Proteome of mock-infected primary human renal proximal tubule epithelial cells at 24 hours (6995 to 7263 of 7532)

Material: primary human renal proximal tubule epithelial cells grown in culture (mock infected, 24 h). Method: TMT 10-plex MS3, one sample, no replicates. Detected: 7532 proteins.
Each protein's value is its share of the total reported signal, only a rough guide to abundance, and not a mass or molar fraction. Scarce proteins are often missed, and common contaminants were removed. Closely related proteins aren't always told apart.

| Rank | Symbol | Description | Amount (ppm) |
| --- | --- | --- | --- |
| 6995 | ANTKMT | Adenine nucleotide translocase lysine N-methyltransferase | 12 |
| 6996 | C15orf40 | UPF0235 protein C15orf40 | 12 |
| 6997 | CTDSPL | CTD small phosphatase-like protein | 12 |
| 6998 | SIRT3 | NAD-dependent protein deacetylase sirtuin-3, mitochondrial | 12 |
| 6999 | CDKN1B | Cyclin-dependent kinase inhibitor 1B | 12 |
| 7000 | FHIP1A | FHF complex subunit HOOK-interacting protein 1A | 12 |
| 7001 | ROR1 | Inactive tyrosine-protein kinase transmembrane receptor ROR1 | 12 |
| 7002 | UBE2E3 | Ubiquitin-conjugating enzyme E2 E3 | 12 |
| 7003 | LOX | Protein-lysine 6-oxidase | 12 |
| 7004 | TTC8 | Tetratricopeptide repeat protein 8 | 12 |
| 7005 | SLC22A4 | Solute carrier family 22 member 4 | 12 |
| 7006 | RHBDL2 | Rhomboid-related protein 2, C-terminal fragment | 12 |
| 7007 | SP1 | Transcription factor Sp1 | 12 |
| 7008 | NDUFAF6 | NADH dehydrogenase (ubiquinone) complex I, assembly factor 6 | 12 |
| 7009 | RBMXL1 | RNA binding motif protein, X-linked-like-1 | 12 |
| 7010 | GTPBP3 | 5-taurinomethyluridine-[tRNA] synthase subunit GTPB3, mitochondrial | 12 |
| 7011 | ADAP1 | Arf-GAP with dual PH domain-containing protein 1 | 12 |
| 7012 | CNNM2 | Metal transporter CNNM2 | 12 |
| 7013 | MKRN1 | E3 ubiquitin-protein ligase makorin-1 | 12 |
| 7014 | ARSE | Arylsulfatase E | 12 |
| 7015 | TRUB2 | Pseudouridylate synthase TRUB2, mitochondrial | 12 |
| 7016 | BET1L | BET1-like protein | 12 |
| 7017 | CIB1 | Calcium and integrin-binding protein 1 | 12 |
| 7018 | NET1 | Neuroepithelial cell-transforming gene 1 protein | 12 |
| 7019 | ANKRD2 | Ankyrin repeat domain-containing protein 2 | 12 |
| 7020 | POMK | Protein O-mannose kinase | 12 |
| 7021 | SLC27A3 | Long-chain fatty acid transport protein 3 | 12 |
| 7022 | POLR1H | DNA-directed RNA polymerase I subunit RPA12 | 12 |
| 7023 | JAK2 | Tyrosine-protein kinase JAK2 | 12 |
| 7024 | SLC44A1 | Choline transporter-like protein 1 | 12 |
| 7025 | CD274 | Programmed cell death 1 ligand 1 | 12 |
| 7026 | TIMM29 | Mitochondrial import inner membrane translocase subunit Tim29 | 12 |
| 7027 | AMBRA1 | Activating molecule in BECN1-regulated autophagy protein 1 | 12 |
| 7028 | ATP6V0C | V-type proton ATPase 16 kDa proteolipid subunit c | 12 |
| 7029 | VAV3 | Guanine nucleotide exchange factor VAV3 | 12 |
| 7030 | PALM3 | Paralemmin-3 | 12 |
| 7031 | VSNL1 | Visinin-like protein 1 | 12 |
| 7032 | RARA | Retinoic acid receptor alpha | 12 |
| 7033 | UNG | Uracil-DNA glycosylase | 12 |
| 7034 | TJP3 | Tight junction protein ZO-3 | 12 |
| 7035 | TMED3 | Transmembrane emp24 domain-containing protein 3 | 12 |
| 7036 | NDRG2 | Protein NDRG2 | 12 |
| 7037 | CCDC85C | Coiled-coil domain-containing protein 85C | 12 |
| 7038 | ELL2 | RNA polymerase II elongation factor ELL2 | 12 |
| 7039 | RUNDC1 | RUN domain-containing protein 1 | 12 |
| 7040 | ERCC5 | DNA excision repair protein ERCC-5 | 12 |
| 7041 | THUMPD2 | U6 snRNA (guanine-N(2))-methyltransferase THUMPD2 | 12 |
| 7042 | MGRN1 | E3 ubiquitin-protein ligase MGRN1 | 12 |
| 7043 | PTPRU | Receptor-type tyrosine-protein phosphatase U | 12 |
| 7044 | ATF7 | Cyclic AMP-dependent transcription factor ATF-7 | 12 |
| 7045 | RBX1 | E3 ubiquitin-protein ligase RBX1 | 12 |
| 7046 | SIX4 | Homeobox protein SIX4 | 12 |
| 7047 | PANX1 | Pannexin-1 | 12 |
| 7048 | CEBPD | CCAAT/enhancer-binding protein delta | 12 |
| 7049 | FBN2 | Fibrillin-2 | 12 |
| 7050 | RNF135 | E3 ubiquitin-protein ligase RNF135 | 12 |
| 7051 | COL6A2 | Collagen alpha-2(VI) chain | 12 |
| 7052 | MLST8 | Target of rapamycin complex subunit LST8 | 12 |
| 7053 | INSR | Insulin receptor | 12 |
| 7054 | GMNN | Geminin | 12 |
| 7055 | TCEA2 | Transcription elongation factor A protein 2 | 12 |
| 7056 | RAMAC | RNA guanine-N7 methyltransferase activating subunit | 12 |
| 7057 | AGAP1 | Arf-GAP with GTPase, ANK repeat and PH domain-containing protein 1 | 12 |
| 7058 | ELP6 | Elongator complex protein 6 | 11 |
| 7059 | RASSF8 | Ras association domain-containing protein 8 | 11 |
| 7060 | DNAL4 | Dynein axonemal light chain 4 | 11 |
| 7061 | ZNF668 | Zinc finger protein 668 | 11 |
| 7062 | MGAT5 | Alpha-1,6-mannosylglycoprotein 6-beta-N-acetylglucosaminyltransferase A | 11 |
| 7063 | NDUFC2 | NADH dehydrogenase [ubiquinone] 1 subunit C2 | 11 |
| 7064 | HRH1 | Histamine H1 receptor | 11 |
| 7065 | MSL1 | Male-specific lethal 1 homolog | 11 |
| 7066 | BRMS1L | Breast cancer metastasis-suppressor 1-like protein | 11 |
| 7067 | SLC2A3 | Solute carrier family 2, facilitated glucose transporter member 3 | 11 |
| 7068 | BLTP1 | Bridge-like lipid transfer protein family member 1 | 11 |
| 7069 | IL4R | Interleukin-4 receptor subunit alpha | 11 |
| 7070 | SLITRK6 | SLIT and NTRK-like protein 6 | 11 |
| 7071 | LPCAT3 | Lysophospholipid acyltransferase 5 | 11 |
| 7072 | LYRM4 | LYR motif-containing protein 4 | 11 |
| 7073 | GINS1 | DNA replication complex GINS protein PSF1 | 11 |
| 7074 | TWNK | Twinkle mtDNA helicase | 11 |
| 7075 | TMEM168 | Transmembrane protein 168 | 11 |
| 7076 | KMT5B | Histone-lysine N-methyltransferase KMT5B | 11 |
| 7077 | RWDD1 | RWD domain-containing protein 1 | 11 |
| 7078 | ADCY9 | Adenylate cyclase type 9 | 11 |
| 7079 | CBX2 | Chromobox protein homolog 2 | 11 |
| 7080 | CEP63 | Centrosomal protein of 63 kDa | 11 |
| 7081 | SPRY1 | Protein sprouty homolog 1 | 11 |
| 7082 | PPT2 | Lysosomal thioesterase PPT2 | 11 |
| 7083 | EPHB4 | Ephrin type-B receptor 4 | 11 |
| 7084 | ANGEL2 | Protein angel homolog 2 | 11 |
| 7085 | SGMS2 | Phosphatidylcholine:ceramide cholinephosphotransferase 2 | 11 |
| 7086 | WNT7B | Protein Wnt-7b | 11 |
| 7087 | RPAIN | RPA-interacting protein | 11 |
| 7088 | C5orf24 | UPF0461 protein C5orf24 | 11 |
| 7089 | PSEN1 | Presenilin-1 | 11 |
| 7090 | GPN2 | GPN-loop GTPase 2 | 11 |
| 7091 | DEPDC5 | GATOR1 complex protein DEPDC5 | 11 |
| 7092 | VPS28 | Vacuolar protein sorting-associated protein 28 homolog | 11 |
| 7093 | RSL24D1 | Probable ribosome biogenesis protein RLP24 | 11 |
| 7094 | FAM110C | Protein FAM110C | 11 |
| 7095 | E2F4 | Transcription factor E2F4 | 11 |
| 7096 | MCC | Colorectal mutant cancer protein | 11 |
| 7097 | RNF34 | E3 ubiquitin-protein ligase RNF34 | 11 |
| 7098 | BCAS1 | Breast carcinoma-amplified sequence 1 | 11 |
| 7099 | GRK3 | G protein-coupled receptor kinase 3 | 11 |
| 7100 | RHBDD2 | Rhomboid domain-containing protein 2 | 11 |
| 7101 | TLL1 | Tolloid-like protein 1 | 11 |
| 7102 | ASPHD2 | Aspartate beta-hydroxylase domain-containing protein 2 | 11 |
| 7103 | CELSR2 | Cadherin EGF LAG seven-pass G-type receptor 2 | 11 |
| 7104 | SKIL | Ski-like protein | 11 |
| 7105 | SMIM20 | Small integral membrane protein 20 | 11 |
| 7106 | TPPP | Tubulin polymerization-promoting protein | 11 |
| 7107 | PTPMT1 | Phosphatidylglycerophosphatase and protein-tyrosine phosphatase 1 | 11 |
| 7108 | TIMP1 | Metalloproteinase inhibitor 1 | 11 |
| 7109 | CSNK1G3 | Casein kinase I isoform gamma-3 | 11 |
| 7110 | ATAT1 | Alpha-tubulin N-acetyltransferase 1 | 11 |
| 7111 | NAA20 | N-alpha-acetyltransferase 20 | 11 |
| 7112 | RNF138 | E3 ubiquitin-protein ligase RNF138 | 11 |
| 7113 | PALMD | Palmdelphin | 11 |
| 7114 | RIC1 | Guanine nucleotide exchange factor subunit RIC1 | 11 |
| 7115 | SCLT1 | Sodium channel and clathrin linker 1 | 11 |
| 7116 | COA3 | Cytochrome c oxidase assembly factor 3 homolog, mitochondrial | 11 |
| 7117 | NPDC1 | Neural proliferation differentiation and control protein 1 | 11 |
| 7118 | CIBAR1 | CBY1-interacting BAR domain-containing protein 1 | 11 |
| 7119 | TAF9B | Transcription initiation factor TFIID subunit 9B | 11 |
| 7120 | SAT2 | Thialysine N-epsilon-acetyltransferase | 11 |
| 7121 | CBY1 | Protein chibby homolog 1 | 11 |
| 7122 | CPEB2 | Cytoplasmic polyadenylation element-binding protein 2 | 11 |
| 7123 | ARNT | Aryl hydrocarbon receptor nuclear translocator | 11 |
| 7124 | STARD4 | StAR-related lipid transfer protein 4 | 11 |
| 7125 | LCOR | Ligand-dependent corepressor | 11 |
| 7126 | SHB | SH2 domain-containing adapter protein B | 11 |
| 7127 | EFHC1 | EF-hand domain-containing protein 1 | 11 |
| 7128 | UNC93B1 | Protein unc-93 homolog B1 | 11 |
| 7129 | CASP8AP2 | CASP8-associated protein 2 | 11 |
| 7130 | NR1H3 | Oxysterols receptor LXR-alpha | 11 |
| 7131 | VPS54 | Vacuolar protein sorting-associated protein 54 | 11 |
| 7132 | KLK10 | Kallikrein-10 | 11 |
| 7133 | BIRC5 | Baculoviral IAP repeat-containing protein 5 | 11 |
| 7134 | DCLRE1C | Protein artemis | 11 |
| 7135 | CAB39L | Calcium-binding protein 39-like | 11 |
| 7136 | RAB5IF | GEL complex subunit OPTI | 11 |
| 7137 | RANGRF | Ran guanine nucleotide release factor | 11 |
| 7138 | TCF12 | Transcription factor 12 | 11 |
| 7139 | DENND1A | DENN domain-containing protein 1A | 10 |
| 7140 | CABLES1 | CDK5 and ABL1 enzyme substrate 1 | 10 |
| 7141 | ADGRF1 | Adhesion G-protein coupled receptor F1 | 10 |
| 7142 | WWC3 | Protein WWC3 | 10 |
| 7143 | YAF2 | YY1-associated factor 2 | 10 |
| 7144 | DPAGT1 | UDP-N-acetylglucosamine--dolichyl-phosphate N-acetylglucosaminephosphotransferase | 10 |
| 7145 | PLCH1 | 1-phosphatidylinositol 4,5-bisphosphate phosphodiesterase eta-1 | 10 |
| 7146 | KBTBD2 | Kelch repeat and BTB domain-containing protein 2 | 10 |
| 7147 | H3C15 | Histone H3.2 | 10 |
| 7148 | GLRX2 | Glutaredoxin-2, mitochondrial | 10 |
| 7149 | RNASEH2C | Ribonuclease H2 subunit C | 10 |
| 7150 | CDAN1 | Codanin-1 | 10 |
| 7151 | GALNT13 | Polypeptide N-acetylgalactosaminyltransferase 13 | 10 |
| 7152 | DVL3 | Segment polarity protein dishevelled homolog DVL-3 | 10 |
| 7153 | NEMP1 | Nuclear envelope integral membrane protein 1 | 10 |
| 7154 | NID2 | Nidogen-2 | 10 |
| 7155 | IFT46 | Intraflagellar transport protein 46 homolog | 10 |
| 7156 | CKS1B | Cyclin-dependent kinases regulatory subunit 1 | 10 |
| 7157 | NPNT | Nephronectin | 10 |
| 7158 | RWDD4 | RWD domain-containing protein 4 | 10 |
| 7159 | SENP8 | Sentrin-specific protease 8 | 10 |
| 7160 | ICOSLG | ICOS ligand | 10 |
| 7161 | SUPT20H | Transcription factor SPT20 homolog | 10 |
| 7162 | SPEG | Striated muscle preferentially expressed protein kinase | 10 |
| 7163 | FAM221A | Protein FAM221A | 10 |
| 7164 | NOL4L | Nucleolar protein 4-like | 10 |
| 7165 | SLC38A10 | Solute carrier family 38 member 10 | 10 |
| 7166 | RGL2 | Ral guanine nucleotide dissociation stimulator-like 2 | 10 |
| 7167 | ADGRE2 | Adhesion G protein-coupled receptor E2 | 10 |
| 7168 | CEP112 | Centrosomal protein of 112 kDa | 10 |
| 7169 | TIPIN | TIMELESS-interacting protein | 10 |
| 7170 | ATXN7L3 | Ataxin-7-like protein 3 | 10 |
| 7171 | GAS2L1 | GAS2-like protein 1 | 10 |
| 7172 | LSM14B | Protein LSM14 homolog B | 10 |
| 7173 | MTURN | Maturin | 10 |
| 7174 | RAD51D | DNA repair protein RAD51 homolog 4 | 10 |
| 7175 | IFIT3 | Interferon-induced protein with tetratricopeptide repeats 3 | 10 |
| 7176 | ELF2 | ETS-related transcription factor Elf-2 | 10 |
| 7177 | FAM133B | Protein FAM133B | 10 |
| 7178 | LIN54 | Protein lin-54 homolog | 10 |
| 7179 | PDE6D | Retinal rod rhodopsin-sensitive cGMP 3',5'-cyclic phosphodiesterase subunit delta | 10 |
| 7180 | SETD9 | SET domain-containing protein 9 | 10 |
| 7181 | MECOM | Histone-lysine N-methyltransferase MECOM | 10 |
| 7182 | BORCS7 | BLOC-1-related complex subunit 7 | 10 |
| 7183 | TGFB1 | Transforming growth factor beta-1 proprotein | 10 |
| 7184 | ZFAND1 | AN1-type zinc finger protein 1 | 9.9 |
| 7185 | CCDC71 | Coiled-coil domain-containing protein 71 | 9.9 |
| 7186 | RFT1 | Man(5)GlcNAc(2)-PP-dolichol translocation protein RFT1 | 9.9 |
| 7187 | NR2F6 | Nuclear receptor subfamily 2 group F member 6 | 9.9 |
| 7188 | MZT1 | Mitotic-spindle organizing protein 1 | 9.9 |
| 7189 | L3MBTL2 | Lethal(3)malignant brain tumor-like protein 2 | 9.9 |
| 7190 | ZBTB9 | Zinc finger and BTB domain-containing protein 9 | 9.9 |
| 7191 | TMEM238 | Transmembrane protein 238 | 9.9 |
| 7192 | MICA | MHC class I polypeptide-related sequence A | 9.9 |
| 7193 | CNST | Consortin | 9.9 |
| 7194 | CDK11A | Cyclin-dependent kinase 11A | 9.9 |
| 7195 | CYGB | Cytoglobin | 9.9 |
| 7196 | FAM8A1 | Protein FAM8A1 | 9.9 |
| 7197 | OGFOD2 | 2-oxoglutarate and iron-dependent oxygenase domain-containing protein 2 | 9.8 |
| 7198 | CAMK2N1 | Calcium/calmodulin-dependent protein kinase II inhibitor 1 | 9.8 |
| 7199 | MITD1 | MIT domain-containing protein 1 | 9.8 |
| 7200 | PADI1 | Protein-arginine deiminase type-1 | 9.8 |
| 7201 | C4orf33 | UPF0462 protein C4orf33 | 9.8 |
| 7202 | ANKRD40 | Ankyrin repeat domain-containing protein 40 | 9.8 |
| 7203 | SLC35E1 | Solute carrier family 35 member E1 | 9.7 |
| 7204 | TMC6 | Transmembrane channel-like protein 6 | 9.7 |
| 7205 | EGR1 | Early growth response protein 1 | 9.7 |
| 7206 | ZNF28 | Zinc finger protein 28 | 9.7 |
| 7207 | LIAS | Lipoyl synthase, mitochondrial | 9.7 |
| 7208 | RBM41 | RNA-binding protein 41 | 9.7 |
| 7209 | NAA38 | N-alpha-acetyltransferase 38, NatC auxiliary subunit | 9.7 |
| 7210 | RNF168 | E3 ubiquitin-protein ligase RNF168 | 9.7 |
| 7211 | NPR1 | Atrial natriuretic peptide receptor 1 | 9.6 |
| 7212 | OSCP1 | Protein OSCP1 | 9.6 |
| 7213 | MAU2 | MAU2 chromatid cohesion factor homolog | 9.6 |
| 7214 | RNF220 | E3 ubiquitin-protein ligase RNF220 | 9.6 |
| 7215 | FBXW9 | F-box/WD repeat-containing protein 9 | 9.6 |
| 7216 | SLC25A35 | Solute carrier family 25 member 35 | 9.6 |
| 7217 | PROS1 | Vitamin K-dependent protein S | 9.6 |
| 7218 | ELF3 | ETS-related transcription factor Elf-3 | 9.6 |
| 7219 | KPTN | KICSTOR complex protein kaptin | 9.5 |
| 7220 | RND3 | Rho-related GTP-binding protein RhoE | 9.5 |
| 7221 | KIAA0040 | Uncharacterized protein KIAA0040 | 9.5 |
| 7222 | ULK4 | Serine/threonine-protein kinase ULK4 | 9.5 |
| 7223 | CDC34 | Ubiquitin-conjugating enzyme E2 R1 | 9.5 |
| 7224 | FAM219B | Protein FAM219B | 9.5 |
| 7225 | CDC42BPG | Serine/threonine-protein kinase MRCK gamma | 9.4 |
| 7226 | PHF8 | Histone lysine demethylase PHF8 | 9.4 |
| 7227 | PLEKHG1 | Pleckstrin homology domain-containing family G member 1 | 9.4 |
| 7228 | DONSON | Protein downstream neighbor of Son | 9.4 |
| 7229 | CEBPB | CCAAT/enhancer-binding protein beta | 9.4 |
| 7230 | ZDHHC17 | Palmitoyltransferase ZDHHC17 | 9.4 |
| 7231 | TNKS | Poly [ADP-ribose] polymerase tankyrase-1 | 9.4 |
| 7232 | CAV2 | Caveolin-2 | 9.4 |
| 7233 | SYVN1 | E3 ubiquitin-protein ligase synoviolin | 9.4 |
| 7234 | RAB28 | Ras-related protein Rab-28 | 9.4 |
| 7235 | ATG2A | Autophagy-related protein 2 homolog A | 9.4 |
| 7236 | PBX3 | Pre-B-cell leukemia transcription factor 3 | 9.4 |
| 7237 | MAP3K1 | Mitogen-activated protein kinase kinase kinase 1 | 9.3 |
| 7238 | ZNF516 | Zinc finger protein 516 | 9.3 |
| 7239 | PHLDA2 | Pleckstrin homology-like domain family A member 2 | 9.3 |
| 7240 | DLL1 | Delta-like protein 1 | 9.3 |
| 7241 | ATP9A | Probable phospholipid-transporting ATPase IIA | 9.3 |
| 7242 | TRIM27 | Zinc finger protein RFP | 9.2 |
| 7243 | RBFA | Putative ribosome-binding factor A, mitochondrial | 9.2 |
| 7244 | EPM2AIP1 | EPM2A-interacting protein 1 | 9.2 |
| 7245 | HOXC10 | Homeobox protein Hox-C10 | 9.2 |
| 7246 | SLC6A15 | Sodium-dependent neutral amino acid transporter B(0)AT2 | 9.2 |
| 7247 | AMDHD2 | N-acetylglucosamine-6-phosphate deacetylase | 9.2 |
| 7248 | STAT5B | Signal transducer and activator of transcription 5B | 9.2 |
| 7249 | GEN1 | Flap endonuclease GEN homolog 1 | 9.2 |
| 7250 | GPBP1L1 | Vasculin-like protein 1 | 9.1 |
| 7251 | TAF5 | Transcription initiation factor TFIID subunit 5 | 9.1 |
| 7252 | RNF130 | E3 ubiquitin-protein ligase RNF130 | 9.1 |
| 7253 | CD320 | CD320 antigen | 9.1 |
| 7254 | UBE2W | Ubiquitin-conjugating enzyme E2 W | 9.1 |
| 7255 | ZZZ3 | ZZ-type zinc finger-containing protein 3 | 9.1 |
| 7256 | RNF185 | E3 ubiquitin-protein ligase RNF185 | 9.1 |
| 7257 | TRAF3IP2 | E3 ubiquitin ligase TRAF3IP2 | 9.1 |
| 7258 | DCAF5 | DDB1- and CUL4-associated factor 5 | 9 |
| 7259 | CCDC102A | Coiled-coil domain-containing protein 102A | 9 |
| 7260 | AP1S3 | AP-1 complex subunit sigma-3 | 9 |
| 7261 | HAX1 | HCLS1-associated protein X-1 | 9 |
| 7262 | KATNBL1 | KATNB1-like protein 1 | 9 |
| 7263 | CNN1 | Calponin-1 | 9 |